# Plasmodium falciparum PF3D7_1022000 (RNA-binding protein, putative) [Q8IJI3]

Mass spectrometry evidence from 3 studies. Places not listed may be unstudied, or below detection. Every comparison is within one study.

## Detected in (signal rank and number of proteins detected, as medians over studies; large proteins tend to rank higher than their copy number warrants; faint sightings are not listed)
• cultured cells — #1400 of 3500 (1 study)
• asexual blood stage (Plasmodium falciparum with Homo sapiens) — #1900 of 5900 (1 study)
• gametocytes — #2500 of 4300 (1 study)

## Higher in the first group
• GD1 knockout vs wild type, day 3 — Plasmodium falciparum gametocytes in cultured human red blood cells — 2.3x (n=5)
• GD1 knockout vs wild type, day 5 — Plasmodium falciparum gametocytes in cultured human red blood cells — 1.8x (n=5)